## Protein composition of fresh beef top round muscle

Fresh top round steak from cattle, bought from a butcher, was homogenised in a strong detergent and urea buffer, and the soluble proteins were digested and measured by label-free mass spectrometry. The study characterises meat as a reference for designing scaffolds for cultured meat, and it compares fresh tissue with tissue stripped of cells by SDS decellularization.

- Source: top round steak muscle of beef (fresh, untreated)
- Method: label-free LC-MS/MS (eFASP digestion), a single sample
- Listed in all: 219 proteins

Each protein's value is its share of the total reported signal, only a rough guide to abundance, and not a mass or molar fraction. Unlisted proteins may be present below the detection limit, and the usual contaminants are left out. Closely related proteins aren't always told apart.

- ACTA1/ACTC1/ACTA2/… – Actin, alpha skeletal muscle: 20%
- ACTG1 – Actin, cytoplasmic 2: 12%
- MYH1 – Myosin-1: 6%
- MYH2 – Myosin-2: 4.4%
- TPM2 – Tropomyosin beta chain: 3.7%
- ENO3 – Beta-enolase: 2.4%
- GAPDH – Glyceraldehyde-3-phosphate dehydrogenase: 2.2%
- TPM1 – Tropomyosin alpha-1 chain: 2.1%
- A0A3Q1LFQ2 – Tropomyosin 3: 1.9%
- MYH7 – Myosin-7: 1.8%
- CKM – Creatine kinase M-type: 1.8%
- ALDOA – Fructose-bisphosphate aldolase: 1.7%
- ENO1 – Alpha-enolase: 1.6%
- TPM3 – Tropomyosin alpha-3 chain: 1.5%
- MYL1 – Myosin light chain 1/3, skeletal muscle isoform: 1.5%
- TNNI2 – Troponin I2, fast skeletal type: 1.2%
- LDHA – L-lactate dehydrogenase A chain: 0.99%
- Tnnt3 – Troponin T fast skeletal muscle type: 0.99%
- MYLPF – Myosin regulatory light chain 2, skeletal muscle isoform: 0.94%
- PKM2 – Pyruvate kinase: 0.79%
- A0A3Q1LL35 – Uncharacterized protein: 0.7%
- PGAM2 – Phosphoglycerate mutase 2: 0.61%
- PYGM – Glycogen phosphorylase, muscle form: 0.58%
- PKM – pyruvate kinase: 0.58%
- ATP2A1 – Sarcoplasmic/endoplasmic reticulum calcium ATPase 1: 0.48%
- LDHB – L-lactate dehydrogenase B chain: 0.44%
- ACTN3 – Alpha-actinin-3: 0.41%
- ATP2A2 – Calcium-transporting ATPase: 0.4%
- TPI1 – Triosephosphate isomerase: 0.37%
- MYL3 – Myosin light chain 3: 0.36%
- TNNC2 – Troponin C type 2 (Fast): 0.33%
- ALB – Albumin: 0.32%
- CALM – Calmodulin: 0.32%
- CASQ1 – Calsequestrin: 0.27%
- PGK1 – Phosphoglycerate kinase 1: 0.25%
- PGM1 – Phosphoglucomutase-1: 0.25%
- HSPB1 – Heat shock protein beta-1: 0.24%
- LDB3 – LIM domain binding 3: 0.16%
- NEB – Nebulin: 0.16%
- ACTN2 – Alpha-actinin-2: 0.16%
- FHL1 – Four and a half LIM domains 1: 0.15%
- MYOM2 – Myomesin 2: 0.15%
- MYBPC2 – Myosin binding protein C2: 0.14%
- MB – Myoglobin: 0.14%
- DES – Desmin: 0.13%
- AK1 – Adenylate kinase isoenzyme 1: 0.13%
- CA3 – Carbonic anhydrase 3: 0.12%
- PFKM – ATP-dependent 6-phosphofructokinase, muscle type: 0.12%
- HSPA8 – Heat shock cognate 71 kDa protein: 0.12%
- HSPA1A/HSPA1B – Heat shock 70 kDa protein 1A: 0.12%
- PEBP1 – Phosphatidylethanolamine-binding protein 1: 0.11%
- HBA – Hemoglobin subunit alpha: 0.1%
- HSPB6 – Heat shock protein beta-6: 0.089%
- TNNC1 – Troponin C, slow skeletal and cardiac muscles: 0.085%
- H3-3A/H3-5 – Histone H3.3: 0.083%
- MYBPC1 – MYBPC1 protein: 0.083%
- YWHAG – 14-3-3 protein gamma: 0.082%
- ACTN4 – Alpha-actinin-4: 0.082%
- SYNM – Synemin: 0.076%
- ACTN1 – Alpha-actinin-1: 0.073%
- LGALS1 – Galectin-1: 0.07%
- MYOZ1 – Myozenin-1: 0.069%
- A0A3Q1NI96 – Ig-like domain-containing protein: 0.069%
- A0A3Q1M6F2 – Ig-like domain-containing protein: 0.068%
- TNNT1 – Troponin T, slow skeletal muscle: 0.068%
- A0A3Q1LJ98 – Ig-like domain-containing protein: 0.068%
- CKMT2 – Creatine kinase S-type, mitochondrial: 0.066%
- GPD1 – Glycerol-3-phosphate dehydrogenase [NAD(+)], cytoplasmic: 0.065%
- GPI – Glucose-6-phosphate isomerase: 0.065%
- MYOM1 – Myomesin 1: 0.065%
- FLNC – Filamin C: 0.063%
- GOT2 – Aspartate aminotransferase, mitochondrial: 0.061%
- MDH2 – Malate dehydrogenase, mitochondrial: 0.059%
- ATP5F1A – ATP synthase F(1) complex subunit alpha, mitochondrial: 0.057%
- PARK7 – Parkinson disease protein 7 homolog: 0.054%
- BIN1 – Bridging integrator 1: 0.053%
- MDH1 – Malate dehydrogenase, cytoplasmic: 0.051%
- AGL – Glycogen debranching enzyme: 0.051%
- F8SWQ9 – Slow skeletal troponin I: 0.05%
- HMCN1 – Hemicentin 1: 0.046%
- ATP5F1B – ATP synthase F(1) complex catalytic subunit beta, mitochondrial: 0.046%
- HSPG2 – Heparan sulfate proteoglycan 2: 0.043%
- CRYAB – Alpha-crystallin B chain: 0.043%
- MYOT – Myotilin: 0.04%
- A0A3Q1MQU9 – Ig-like domain-containing protein: 0.039%
- PDLIM5 – PDZ and LIM domain 5: 0.039%
- TRIM72 – Tripartite motif containing 72: 0.038%
- MSRA – Mitochondrial peptide methionine sulfoxide reductase: 0.037%
- HBB – Hemoglobin subunit beta: 0.037%
- EEF2 – Elongation factor 2: 0.036%
- MYL2 – Myosin regulatory light chain 2, ventricular/cardiac muscle isoform: 0.035%
- PDLIM7 – PDZ and LIM domain protein 7: 0.034%
- DBI – Acyl-CoA-binding protein: 0.034%
- PDLIM3 – PDZ and LIM domain protein 3: 0.034%
- FKBP1A – Peptidyl-prolyl cis-trans isomerase FKBP1A: 0.033%
- IDH2 – Isocitrate dehydrogenase [NADP], mitochondrial: 0.032%
- YWHAE – 14-3-3 protein epsilon: 0.032%
- IGL@ – IGL@ protein: 0.031%
- NRAP – Nebulin related anchoring protein: 0.031%
- SMYD1 – SET and MYND domain containing 1: 0.031%
- EEF1A2/EEF1A1 – Elongation factor 1-alpha 2: 0.03%
- MYBPH – Myosin binding protein H: 0.029%
- H2BC12/H2BC15 – Histone H2B type 1: 0.028%
- SOD1 – Superoxide dismutase [Cu-Zn]: 0.028%
- MYH9 – Myosin heavy chain 9: 0.027%
- MYH14 – Myosin heavy chain 14: 0.027%
- COX4I1 – Cytochrome c oxidase subunit 4 isoform 1, mitochondrial: 0.026%
- ACO2 – Aconitate hydratase, mitochondrial: 0.025%
- PRDX6 – Peroxiredoxin-6: 0.024%
- CFL2 – Cofilin-2: 0.023%
- SLC25A4/SLC25A5/SLC25A6 – ADP/ATP translocase 1: 0.022%
- FBP2 – Fructose-1,6-bisphosphatase isozyme 2: 0.022%
- GOT1 – Aspartate aminotransferase, cytoplasmic: 0.022%
- MACROD1 – ADP-ribose glycohydrolase MACROD1: 0.021%
- STBD1 – Starch binding domain 1: 0.021%
- A0A3Q1NFY4 – Ig-like domain-containing protein: 0.02%
- A0A3Q1M3L6 – Ig-like domain-containing protein: 0.02%
- SYNPO2 – SYNPO2 protein: 0.02%
- VIM – Vimentin: 0.02%
- SLC25A3 – Solute carrier family 25 member 3: 0.019%
- ADSS1 – Adenylosuccinate synthetase isozyme 1: 0.019%
- A0A3Q1M3D7 – Ig-like domain-containing protein: 0.018%
- TF – Serotransferrin: 0.018%
- DNAH10 – Dynein axonemal heavy chain 10: 0.018%
- ANXA6 – Annexin A6: 0.017%
- FLNA – Filamin A: 0.017%
- COX5A – Cytochrome c oxidase subunit 5A, mitochondrial: 0.016%
- TUBB4B/TUBB4A – Tubulin beta-4B chain: 0.016%
- PLEC – Plectin: 0.016%
- YWHAZ – 14-3-3 protein zeta/delta: 0.016%
- PRDX1 – Peroxiredoxin-1: 0.015%
- NIPSNAP2 – Glioblastoma amplified sequence: 0.015%
- PLN – Phospholamban: 0.015%
- PDHA1 – Pyruvate dehydrogenase E1 component subunit alpha, somatic form, mitochondrial: 0.015%
- SRL – Sarcoplasmic reticulum glycoprotein-like: 0.015%
- APOBEC2 – Probable C->U-editing enzyme APOBEC-2: 0.015%
- HSP90AA1 – Heat shock protein HSP 90-alpha: 0.015%
- UGP2 – UTP--glucose-1-phosphate uridylyltransferase: 0.014%
- GYS1 – Glycogen [starch] synthase, muscle: 0.014%
- CS – Citrate synthase, mitochondrial: 0.014%
- SYPL2 – Synaptophysin-like 2: 0.014%
- MYLK2 – Myosin light chain kinase 2, skeletal/cardiac muscle: 0.014%
- VDAC1 – Non-selective voltage-gated ion channel VDAC1: 0.014%
- AMPD1 – AMP deaminase: 0.013%
- UQCRC1 – Cytochrome b-c1 complex subunit 1, mitochondrial: 0.013%
- PHKG1 – phosphorylase kinase: 0.013%
- KLHL41 – KBTBD10 protein: 0.013%
- COX6B1 – Cytochrome c oxidase subunit 6B1: 0.012%
- FHL3 – Four and a half LIM domains protein 3: 0.012%
- PHKB – Phosphorylase b kinase regulatory subunit: 0.012%
- PHPT1 – 14 kDa phosphohistidine phosphatase: 0.012%
- JSRP1 – Junctional sarcoplasmic reticulum protein 1: 0.012%
- SMTNL2 – Smoothelin-like protein 2: 0.012%
- FABP3 – Fatty acid-binding protein, heart: 0.011%
- PSMB5 – Proteasome subunit beta type-5: 0.011%
- ATP5MF – ATP synthase F(0) complex subunit f, mitochondrial: 0.011%
- NDUFA4 – Cytochrome c oxidase subunit NDUFA4: 0.01%
- TXN – Thioredoxin: 0.01%
- A0A3Q1N3I9 – Ig-like domain-containing protein: 0.0098%
- SDHA – Succinate dehydrogenase [ubiquinone] flavoprotein subunit, mitochondrial: 0.0097%
- SUCLA2 – Succinate--CoA ligase [ADP-forming] subunit beta, mitochondrial: 0.0095%
- ANXA2 – Annexin A2: 0.0095%
- PCMT1 – Protein-L-isoaspartate(D-aspartate) O-methyltransferase: 0.0092%
- COX5B – Cytochrome c oxidase subunit 5B, mitochondrial: 0.009%
- ADAMTS5 – ADAM metallopeptidase with thrombospondin type 1 motif 5: 0.0089%
- ACYP2 – Acylphosphatase-2: 0.0086%
- CRYZ – Zeta-crystallin: 0.0083%
- DLST – Dihydrolipoyllysine-residue succinyltransferase component of 2-oxoglutarate dehydrogenase complex, mitochondrial: 0.008%
- CAPN2 – Calpain-2 catalytic subunit: 0.0079%
- UQCRC2 – Cytochrome b-c1 complex subunit 2, mitochondrial: 0.0079%
- STIP1 – Stress-induced-phosphoprotein 1: 0.0079%
- DLD – Dihydrolipoyl dehydrogenase, mitochondrial: 0.0078%
- CAMK2A – calcium/calmodulin-dependent protein kinase: 0.0077%
- PCBP1 – Poly(rC)-binding protein 1: 0.0075%
- UBA52/RPS27A/UBB/… – Ubiquitin-ribosomal protein eL40 fusion protein: 0.0075%
- COL6A1 – Collagen type VI alpha 1 chain: 0.0075%
- CAPZB – F-actin-capping protein subunit beta: 0.0074%
- MUSTN1 – Musculoskeletal embryonic nuclear protein 1: 0.007%
- PPP1R1A – Protein phosphatase 1 regulatory inhibitor subunit 1A: 0.007%
- NNT – NAD(P) transhydrogenase, mitochondrial: 0.0069%
- NDUFC2 – NADH dehydrogenase [ubiquinone] 1 subunit C2: 0.0068%
- TCAP – Telethonin: 0.0068%
- LMCD1 – LIM and cysteine-rich domains protein 1: 0.0068%
- LMNA – Lamin A/C: 0.0067%
- AAMDC – Mth938 domain-containing protein: 0.0066%
- HSPB2 – Heat shock 27kDa protein 2: 0.0066%
- VCL – Vinculin: 0.0064%
- IGFN1 – Immunoglobulin like and fibronectin type III domain containing 1: 0.0063%
- PRKAR1A – cAMP-dependent protein kinase type I-alpha regulatory subunit: 0.0061%
- SMPX – Small muscular protein: 0.0057%
- QDPR – Dihydropteridine reductase: 0.0057%
- CSRP3 – Cysteine and glycine-rich protein 3: 0.0056%
- TUBB5 – Tubulin beta-5 chain: 0.0053%
- MPST – Sulfurtransferase: 0.0051%
- CAPN1 – Calpain-1 catalytic subunit: 0.0051%
- UQCRFS1 – Cytochrome b-c1 complex subunit Rieske, mitochondrial: 0.0049%
- COX6C – Cytochrome c oxidase subunit 6C: 0.0049%
- MYL6B – Myosin light chain 6B: 0.0048%
- ANXA5 – Annexin A5: 0.0044%
- PHKA1 – Phosphorylase b kinase regulatory subunit: 0.0042%
- MYOM3 – Myomesin 3: 0.004%
- RYR1 – Ryanodine receptor 1: 0.0039%
- COL1A1 – Collagen alpha-1(I) chain: 0.0038%
- LAMC1 – Laminin subunit gamma 1: 0.0035%
- HAGH – Hydroxyacylglutathione hydrolase, mitochondrial: 0.0035%
- HHATL – Hedgehog acyltransferase-like: 0.0035%
- LAMA2 – Laminin subunit alpha 2: 0.0032%
- DCN – Decorin: 0.0032%
- MYOZ2 – Myozenin-2: 0.0031%
- BAG3 – BAG cochaperone 3: 0.0031%
- PPP1CB – Serine/threonine-protein phosphatase PP1-beta catalytic subunit: 0.0028%
- ACADVL – Very long-chain specific acyl-CoA dehydrogenase, mitochondrial: 0.0024%
- C3 – Complement C3: 0.0021%
- COL6A3 – Collagen type VI alpha 3 chain: 0.0014%
- LAMB2 – Laminin, beta 2 (laminin S): 0.0013%
- CACNA1S – Voltage-dependent L-type calcium channel subunit alpha: 0.001%
- COL12A1 – Collagen type XII alpha 1 chain: 0.00051%
- COL1A2 – Collagen alpha-2(I) chain: 0.00035%
- COL6A2 – Collagen type VI alpha 2 chain: 0.00031%

The most abundant proteins are sarcomeric: actin, several myosin heavy chains, tropomyosins, troponins and myosin light chains, followed by glycolytic enzymes such as beta-enolase, GAPDH and aldolase, and by creatine kinase M-type. The many myosin heavy chain isoforms share most of their peptides, so the split between isoforms such as MYH4, MYH8 and MYH3 is uncertain. Albumin comes from blood retained in the meat. The replicates are repeat injections, not separate animals.